## Polar metabolites in day-160 human brain organoids from control stem cell lines

Brain organoids are three-dimensional neural tissues grown from human pluripotent stem cells, which here were kept in culture for 160 days. Whole organoids were washed, frozen and extracted, and the polar phase was analysed by reversed-phase LC-MS in negative ion mode for a small set of sugars, glycolytic intermediates and related metabolites. These organoids come from control lines and serve as the reference for organoids from people with PMM2-CDG, a congenital disorder of glycosylation.

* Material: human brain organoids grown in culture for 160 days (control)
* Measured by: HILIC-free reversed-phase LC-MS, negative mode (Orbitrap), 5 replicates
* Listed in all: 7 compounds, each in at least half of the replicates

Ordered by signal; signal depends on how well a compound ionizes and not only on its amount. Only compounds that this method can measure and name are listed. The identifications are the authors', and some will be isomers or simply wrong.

rank,molecule
1,Lactic acid
2,Pyruvic acid
3,Taurine
4,Glucose
5,Sorbitol
6,Glucose 6-phosphate
7,GDP-mannose

Lactic acid gives by far the strongest signal, followed by pyruvic acid and taurine, which fits the glycolytic metabolism of stem-cell-derived neural tissue. The replicates are organoids from a few cell lines, not independent individuals. The nucleotide sugar GDP-mannose, the product of the pathway that needs phosphomannomutase, gives the weakest signal of the listed compounds.